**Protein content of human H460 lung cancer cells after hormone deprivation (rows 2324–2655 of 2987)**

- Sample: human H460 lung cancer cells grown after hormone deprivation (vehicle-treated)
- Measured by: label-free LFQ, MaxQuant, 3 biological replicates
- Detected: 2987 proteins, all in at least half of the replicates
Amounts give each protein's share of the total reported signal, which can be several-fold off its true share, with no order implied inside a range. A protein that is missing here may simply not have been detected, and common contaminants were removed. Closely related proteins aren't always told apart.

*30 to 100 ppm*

| Gene name | Protein name |
| --- | --- |
| AAR2 | Protein AAR2 homolog |
| ACAA1 | 3-ketoacyl-CoA thiolase, peroxisomal |
| ACACA | Acetyl-CoA carboxylase 1 |
| ACSL1 | Long-chain-fatty-acid--CoA ligase 1 |
| ADAM17 | Disintegrin and metalloproteinase domain-containing protein 17 |
| ADNP | Activity-dependent neuroprotector homeobox protein |
| AFAP1 | Actin filament-associated protein 1 |
| AFDN | Afadin |
| AFG2B | ATPase family gene 2 protein homolog B |
| AKAP8L | A-kinase anchor protein 8-like |
| ALAS1 | 5-aminolevulinate synthase, non-specific, mitochondrial |
| ALDH1L2 | Mitochondrial 10-formyltetrahydrofolate dehydrogenase |
| ALDH2 | Aldehyde dehydrogenase, mitochondrial |
| ANAPC7 | Anaphase-promoting complex subunit 7 |
| ANKHD1 | Ankyrin repeat and KH domain-containing protein 1 |
| ANXA3 | Annexin A3 |
| AP3D1 | AP-3 complex subunit delta-1 |
| ARHGEF1 | Rho guanine nucleotide exchange factor 1 |
| ARL2BP | ADP-ribosylation factor-like protein 2-binding protein |
| ARL3 | ADP-ribosylation factor-like protein 3 |
| ARPC1A | Actin-related protein 2/3 complex subunit 1A |
| ASB9 | Ankyrin repeat and SOCS box protein 9 |
| ATF7 | Cyclic AMP-dependent transcription factor ATF-7 |
| ATP6AP2 | Renin receptor |
| ATP6V1H | V-type proton ATPase subunit H |
| BAX | Apoptosis regulator BAX |
| BICD2 | Protein bicaudal D homolog 2 |
| BLOC1S2 | Biogenesis of lysosome-related organelles complex 1 subunit 2 |
| BPNT1 | 3'(2'),5'-bisphosphate nucleotidase 1 |
| BPNT2 | Golgi-resident adenosine 3',5'-bisphosphate 3'-phosphatase |
| C19orf25 | UPF0449 protein C19orf25 |
| C5orf22 | UPF0489 protein C5orf22 |
| CARHSP1 | Calcium-regulated heat-stable protein 1 |
| CARS1 | Cysteine--tRNA ligase, cytoplasmic |
| CASK | Peripheral plasma membrane protein CASK |
| CASP7 | Caspase-7 |
| CCDC90B | Coiled-coil domain-containing protein 90B, mitochondrial |
| CCN2 | CCN family member 2 |
| CDK11B | Cyclin-dependent kinase 11B |
| CDK7 | Cyclin-dependent kinase 7 |
| CDKN2AIPNL | CDKN2AIP N-terminal-like protein |
| CFAP20 | Cilia- and flagella-associated protein 20 |
| CGGBP1 | CGG triplet repeat-binding protein 1 |
| CHD1L | Chromodomain-helicase-DNA-binding protein 1-like |
| CLASP1 | CLIP-associating protein 1 |
| CLGN | Calmegin |
| CLNS1A | Methylosome subunit pICln |
| CLPTM1 | Putative lipid scramblase CLPTM1 |
| CMBL | Carboxymethylenebutenolidase homolog |
| CNOT3 | CCR4-NOT transcription complex subunit 3 |
| CNOT7 | CCR4-NOT transcription complex subunit 7 |
| CNOT9 | CCR4-NOT transcription complex subunit 9 |
| COMMD3 | COMM domain-containing protein 3 |
| COMMD8 | COMM domain-containing protein 8 |
| COMMD9 | COMM domain-containing protein 9 |
| COPS7A | COP9 signalosome complex subunit 7a |
| COPS8 | COP9 signalosome complex subunit 8 |
| COPS9 | COP9 signalosome complex subunit 9 |
| CPNE1 | Copine-1 |
| CPOX | Oxygen-dependent coproporphyrinogen-III oxidase, mitochondrial |
| CPSF1 | Cleavage and polyadenylation specificity factor subunit 1 |
| CPT2 | Carnitine O-palmitoyltransferase 2, mitochondrial |
| CRAT | Carnitine O-acetyltransferase |
| CRIM1 | Cysteine-rich motor neuron 1 protein |
| CRNKL1 | Crooked neck-like protein 1 |
| CTCF | Transcriptional repressor CTCF |
| CXCL1/CXCL3/CXCL2 | Growth-regulated alpha protein |
| CYB5R1 | NADH-cytochrome b5 reductase 1 |
| CYFIP1 | Cytoplasmic FMR1-interacting protein 1 |
| DBT | Lipoamide acyltransferase component of branched-chain alpha-keto acid dehydrogenase complex, mitochondrial |
| DCAF1 | DDB1- and CUL4-associated factor 1 |
| DCP1A | mRNA-decapping enzyme 1A |
| DCUN1D1 | DCN1-like protein 1 |
| DCUN1D5 | DCN1-like protein 5 |
| DDI2 | Protein DDI1 homolog 2 |
| DDX20 | Probable ATP-dependent RNA helicase DDX20 |
| DDX28 | Probable ATP-dependent RNA helicase DDX28 |
| DDX49 | Probable ATP-dependent RNA helicase DDX49 |
| DDX55 | ATP-dependent RNA helicase DDX55 |
| DHODH | Dihydroorotate dehydrogenase (quinone), mitochondrial |
| DHX29 | ATP-dependent RNA helicase DHX29 |
| DNAJC13 | DnaJ homolog subfamily C member 13 |
| DNAJC17 | DnaJ homolog subfamily C member 17 |
| DNAJC2 | DnaJ homolog subfamily C member 2 |
| DNASE2 | Deoxyribonuclease-2-alpha |
| DNM2 | Dynamin-2 |
| DPY19L1 | Protein C-mannosyl-transferase DPY19L1 |
| EARS2 | Nondiscriminating glutamyl-tRNA synthetase EARS2, mitochondrial |
| ECSIT | Evolutionarily conserved signaling intermediate in Toll pathway, mitochondrial |
| ECT2 | Protein ECT2 |
| EDC3 | Enhancer of mRNA-decapping protein 3 |
| EIF2B1 | Translation initiation factor eIF2B subunit alpha |
| EIF2B2 | Translation initiation factor eIF2B subunit beta |
| EIF2B4 | Translation initiation factor eIF2B subunit delta |
| EPHA2 | Ephrin type-A receptor 2 |
| EPN2 | Epsin-2 |
| EPS15L1 | Epidermal growth factor receptor substrate 15-like 1 |
| ERAL1 | GTPase Era, mitochondrial |
| ERBIN | Erbin |
| ERLEC1 | Endoplasmic reticulum lectin 1 |
| ETFDH | Electron transfer flavoprotein-ubiquinone oxidoreductase, mitochondrial |
| ETHE1 | Persulfide dioxygenase ETHE1, mitochondrial |
| EXD2 | Exonuclease 3'-5' domain-containing protein 2 |
| EXOSC5 | Exosome complex component RRP46 |
| FADS1 | Acyl-CoA (8-3)-desaturase |
| FAM177A1 | Protein FAM177A1 |
| FTO | Alpha-ketoglutarate-dependent dioxygenase FTO |
| GATC | Glutamyl-tRNA(Gln) amidotransferase subunit C, mitochondrial |
| GBA1 | Lysosomal acid glucosylceramidase |
| GCC2 | GRIP and coiled-coil domain-containing protein 2 |
| GCLC | Glutamate--cysteine ligase catalytic subunit |
| GEMIN2 | Gem-associated protein 2 |
| GID8 | Glucose-induced degradation protein 8 homolog |
| GLTP | Glycolipid transfer protein |
| GNA13 | Guanine nucleotide-binding protein subunit alpha-13 |
| GOLGA5 | Golgin subfamily A member 5 |
| GOLT1B | Vesicle transport protein GOT1B |
| GPAA1 | GPI-anchor transamidase component GPAA1 |
| GPATCH8 | G patch domain-containing protein 8 |
| GRAMD1B | Protein Aster-B |
| GTF2B | Transcription initiation factor IIB |
| GTF3C3 | General transcription factor 3C polypeptide 3 |
| GTPBP10 | GTP-binding protein 10 |
| GTPBP6 | Putative GTP-binding protein 6 |
| GUK1 | Guanylate kinase |
| GYG1 | Glycogenin-1 |
| HDDC2 | 5'-deoxynucleotidase HDDC2 |
| HDGFL3 | Hepatoma-derived growth factor-related protein 3 |
| HELLS | Lymphoid-specific helicase |
| HEXA | Beta-hexosaminidase subunit alpha |
| HIP1R | Huntingtin-interacting protein 1-related protein |
| HMOX1 | Heme oxygenase 1 |
| HSPA13 | Heat shock 70 kDa protein 13 |
| HSPG2 | Basement membrane-specific heparan sulfate proteoglycan core protein |
| IDI1 | Isopentenyl-diphosphate Delta-isomerase 1 |
| INTS14 | Integrator complex subunit 14 |
| IRF2BPL | Probable E3 ubiquitin-protein ligase IRF2BPL |
| ISOC1 | Isochorismatase domain-containing protein 1 |
| ITFG1 | T-cell immunomodulatory protein |
| ITPK1 | Inositol-tetrakisphosphate 1-kinase |
| JMJD6 | Bifunctional arginine demethylase and lysyl-hydroxylase JMJD6 |
| KDM3B | Lysine-specific demethylase 3B |
| KIF22 | Kinesin-like protein KIF22 |
| KIF23 | Kinesin-like protein KIF23 |
| KIF2C | Kinesin-like protein KIF2C |
| LANCL1 | Glutathione S-transferase LANCL1 |
| LARP4B | La-related protein 4B |
| LARP7 | La-related protein 7 |
| LARS2 | Leucine--tRNA ligase, mitochondrial |
| LDLR | Low-density lipoprotein receptor |
| LRP8 | Low-density lipoprotein receptor-related protein 8 |
| LSAMP | Limbic system-associated membrane protein |
| LYPLAL1 | Lysophospholipase-like protein 1 |
| LZIC | Protein LZIC |
| MACROH2A2 | Core histone macro-H2A.2 |
| MAGED2 | Melanoma-associated antigen D2 |
| MAP1LC3B2/MAP1LC3B/MAP1LC3A | Microtubule-associated protein 1 light chain 3 beta 2 |
| MAPK1 | Mitogen-activated protein kinase 1 |
| MAPRE2 | Microtubule-associated protein RP/EB family member 2 |
| MBOAT7 | Membrane-bound acylglycerophosphatidylinositol O-acyltransferase MBOAT7 |
| MEAF6 | Chromatin modification-related protein MEAF6 |
| MED19 | Mediator of RNA polymerase II transcription subunit 19 |
| MED9 | Mediator of RNA polymerase II transcription subunit 9 |
| METTL1 | tRNA (guanine-N(7)-)-methyltransferase |
| MGME1 | Mitochondrial genome maintenance exonuclease 1 |
| MICOS13 | MICOS complex subunit MIC13 |
| MIPEP | Mitochondrial intermediate peptidase |
| MRPL21 | Large ribosomal subunit protein bL21m |
| MRPL32 | Large ribosomal subunit protein bL32m |
| MRPL52 | Large ribosomal subunit protein mL52 |
| MRPL55 | Large ribosomal subunit protein mL55 |
| MRPS17 | Small ribosomal subunit protein uS17m |
| MRPS26 | Small ribosomal subunit protein mS26 |
| MSH3 | DNA mismatch repair protein Msh3 |
| MT-ND1 | NADH-ubiquinone oxidoreductase chain 1 |
| MTPAP | Poly(A) RNA polymerase, mitochondrial |
| NACC1 | Nucleus accumbens-associated protein 1 |
| NAE1 | NEDD8-activating enzyme E1 regulatory subunit |
| NAPA | Alpha-soluble NSF attachment protein |
| NARS2 | Asparaginyl-tRNA synthetase |
| NDUFAF5 | Arginine-hydroxylase NDUFAF5, mitochondrial |
| NDUFS7 | NADH dehydrogenase [ubiquinone] iron-sulfur protein 7, mitochondrial |
| NELFB | Negative elongation factor B |
| NFS1 | Cysteine desulfurase |
| NFYA | Nuclear transcription factor Y subunit alpha |
| NFYB | Nuclear transcription factor Y subunit beta |
| NIPBL | Nipped-B-like protein |
| NIPSNAP3A | Protein NipSnap homolog 3A |
| NSMCE1 | Non-structural maintenance of chromosomes element 1 homolog |
| NT5C2 | Cytosolic purine 5'-nucleotidase |
| NUP88 | Nuclear pore complex protein Nup88 |
| ORC5 | Origin recognition complex subunit 5 |
| OSBPL8 | Oxysterol-binding protein-related protein 8 |
| OSGEP | tRNA N6-adenosine threonylcarbamoyltransferase |
| P3H3 | Prolyl 3-hydroxylase 3 |
| P4HA2 | Prolyl 4-hydroxylase subunit alpha-2 |
| PACSIN2 | Protein kinase C and casein kinase substrate in neurons protein 2 |
| PAXX | Protein PAXX |
| PDXDC1 | Pyridoxal-dependent decarboxylase domain-containing protein 1 |
| PEX14 | Peroxisomal membrane protein PEX14 |
| PFKL | ATP-dependent 6-phosphofructokinase, liver type |
| PHF6 | PHD finger protein 6 |
| PIGS | GPI-anchor transamidase component PIGS |
| PIGT | GPI-anchor transamidase component PIGT |
| PITPNB | Phosphatidylinositol transfer protein beta isoform |
| PKP3 | Plakophilin-3 |
| PLCB3 | 1-phosphatidylinositol 4,5-bisphosphate phosphodiesterase beta-3 |
| PLEKHA5 | Pleckstrin homology domain-containing family A member 5 |
| POGLUT3 | Protein O-glucosyltransferase 3 |
| POLA2 | DNA polymerase alpha subunit B |
| POLD2 | DNA polymerase delta subunit 2 |
| POLR1B | DNA-directed RNA polymerase I subunit RPA2 |
| POLR2D | DNA-directed RNA polymerase II subunit RPB4 |
| POLR2G | DNA-directed RNA polymerase II subunit RPB7 |
| POLR2J/POLR2J2/POLR2J3 | DNA-directed RNA polymerase II subunit RPB11-a |
| POLR3A | DNA-directed RNA polymerase III subunit RPC1 |
| POM121C | Nuclear envelope pore membrane protein POM 121C |
| PPIL4 | Peptidyl-prolyl cis-trans isomerase-like 4 |
| PPOX | Protoporphyrinogen oxidase |
| PPP1R7 | Protein phosphatase 1 regulatory subunit 7 |
| PRIM2 | DNA primase large subunit |
| PRXL2A | Peroxiredoxin-like 2A |
| PSD3 | PH and SEC7 domain-containing protein 3 |
| PTBP3 | Polypyrimidine tract-binding protein 3 |
| PTP4A1 | Protein tyrosine phosphatase type IVA 1 |
| PTPA | Serine/threonine-protein phosphatase 2A activator |
| PURA | Transcriptional activator protein Pur-alpha |
| QSOX2 | Sulfhydryl oxidase 2 |
| RAB32 | Ras-related protein Rab-32 |
| RACGAP1 | Rac GTPase-activating protein 1 |
| RBBP5 | Retinoblastoma-binding protein 5 |
| RBM19 | Probable RNA-binding protein 19 |
| RBM33 | RNA-binding protein 33 |
| RBM47 | RNA-binding protein 47 |
| REXO2 | Oligoribonuclease, mitochondrial |
| RIOX2 | Ribosomal oxygenase 2 |
| RMDN1 | Regulator of microtubule dynamics protein 1 |
| RNASET2 | Ribonuclease T2 |
| RNMT | mRNA cap guanine-N(7) methyltransferase |
| RPF1 | Ribosome production factor 1 |
| RPP40 | Ribonuclease P protein subunit p40 |
| RRM1 | Ribonucleoside-diphosphate reductase large subunit |
| RRM2 | Ribonucleoside-diphosphate reductase subunit M2 |
| SAMHD1 | Deoxynucleoside triphosphate triphosphohydrolase SAMHD1 |
| SAP30BP | SAP30-binding protein |
| SCAF1 | Splicing factor, arginine/serine-rich 19 |
| SCAF4 | SR-related and CTD-associated factor 4 |
| SEC23IP | SEC23-interacting protein |
| SEC24A | Protein transport protein Sec24A |
| SEC24B | Protein transport protein Sec24B |
| SH3GL1 | Endophilin-A2 |
| SKIC3 | Superkiller complex protein 3 |
| SLC25A10 | Mitochondrial dicarboxylate carrier |
| SLC25A12 | Electrogenic aspartate/glutamate antiporter SLC25A12, mitochondrial |
| SLC25A22 | Mitochondrial glutamate carrier 1 |
| SLC39A14 | Metal cation symporter ZIP14 |
| SLC4A1AP | Kanadaptin |
| SLC7A11 | Cystine/glutamate transporter |
| SNX2 | Sorting nexin-2 |
| SNX6 | Sorting nexin-6 |
| SPAG7 | Sperm-associated antigen 7 |
| SPAG9 | C-Jun-amino-terminal kinase-interacting protein 4 |
| SPATS2L | SPATS2-like protein |
| SPOUT1 | 28S rRNA (uridine-N(3))-methyltransferase |
| SRA1 | Steroid receptor RNA activator 1 |
| SSU72 | RNA polymerase II subunit A C-terminal domain phosphatase SSU72 |
| STIM1 | Stromal interaction molecule 1 |
| STOM | Stomatin |
| STX18 | Syntaxin-18 |
| STX6 | Syntaxin-6 |
| SUGP2 | SURP and G-patch domain-containing protein 2 |
| TACC3 | Transforming acidic coiled-coil-containing protein 3 |
| TAF10 | Transcription initiation factor TFIID subunit 10 |
| TAMM41 | Phosphatidate cytidylyltransferase, mitochondrial |
| TBL1XR1 | F-box-like/WD repeat-containing protein TBL1XR1 |
| TERF2IP | Telomeric repeat-binding factor 2-interacting protein 1 |
| THOP1 | Thimet oligopeptidase |
| TIMM23/TIMM23B | Mitochondrial import inner membrane translocase subunit Tim23 |
| TMTC3 | Protein O-mannosyl-transferase TMTC3 |
| TOR1A | Torsin-1A |
| TPP2 | Tripeptidyl-peptidase 2 |
| TPRKB | EKC/KEOPS complex subunit TPRKB |
| TRIM16 | Tripartite motif-containing protein 16 |
| TRIP10 | Cdc42-interacting protein 4 |
| TRIP13 | Pachytene checkpoint protein 2 homolog |
| TRMT1L | tRNA (guanine(27)-N(2))-dimethyltransferase |
| TRRAP | Transformation/transcription domain-associated protein |
| TSSC4 | U5 small nuclear ribonucleoprotein TSSC4 |
| TUBB4A | Tubulin beta-4A chain |
| TXNDC9 | Thioredoxin domain-containing protein 9 |
| UBA3 | NEDD8-activating enzyme E1 catalytic subunit |
| UBAP2 | Ubiquitin-associated protein 2 |
| UBE2H | Ubiquitin-conjugating enzyme E2 H |
| UBE2O | (E3-independent) E2 ubiquitin-conjugating enzyme |
| UBLCP1 | Ubiquitin-like domain-containing CTD phosphatase 1 |
| UGP2 | UTP--glucose-1-phosphate uridylyltransferase |
| UQCRQ | Cytochrome b-c1 complex subunit 8 |
| URB2 | Unhealthy ribosome biogenesis protein 2 homolog |
| VIRMA | Protein virilizer homolog |
| VPS29 | Vacuolar protein sorting-associated protein 29 |
| VPS4B | Vacuolar protein sorting-associated protein 4B |
| VTA1 | Vacuolar protein sorting-associated protein VTA1 homolog |
| VWA8 | von Willebrand factor A domain-containing protein 8 |
| WAPL | Wings apart-like protein homolog |
| WASHC2A | WASH complex subunit 2A |
| WASHC5 | WASH complex subunit 5 |
| XAB2 | Pre-mRNA-splicing factor SYF1 |
| XPNPEP1 | Xaa-Pro aminopeptidase 1 |
| YME1L1 | ATP-dependent zinc metalloprotease YME1L1 |
| ZBTB7B | Zinc finger and BTB domain-containing protein 7B |
| ZMAT2 | Zinc finger matrin-type protein 2 |
| ZNF598 | E3 ubiquitin-protein ligase ZNF598 |

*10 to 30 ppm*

| Symbol | Protein |
| --- | --- |
| AASDHPPT | L-aminoadipate-semialdehyde dehydrogenase-phosphopantetheinyl transferase |
| ADAM15 | Disintegrin and metalloproteinase domain-containing protein 15 |
| ALKBH5 | RNA demethylase ALKBH5 |
| CLIC4 | Chloride intracellular channel protein 4 |
| COQ8B | Atypical kinase COQ8B, mitochondrial |
| CPNE8 | Copine-8 |
| CTSA | Lysosomal protective protein |
| IMP4 | U3 small nucleolar ribonucleoprotein protein IMP4 |
| NDUFAF7 | Protein arginine methyltransferase NDUFAF7, mitochondrial |
| NRDC | Nardilysin |
| OXSR1 | Serine/threonine-protein kinase OSR1 |
| PTPN11 | Tyrosine-protein phosphatase non-receptor type 11 |
| QRICH1 | Transcriptional regulator QRICH1 |
| RHOG | Rho-related GTP-binding protein RhoG |
| RRP8 | Ribosomal RNA-processing protein 8 |
| SH3GLB1 | Endophilin-B1 |
| SUMF2 | Inactive C-alpha-formylglycine-generating enzyme 2 |
| TASOR | Protein TASOR |
| TXNDC15 | Thioredoxin domain-containing protein 15 |
| ZC3H13 | Zinc finger CCCH domain-containing protein 13 |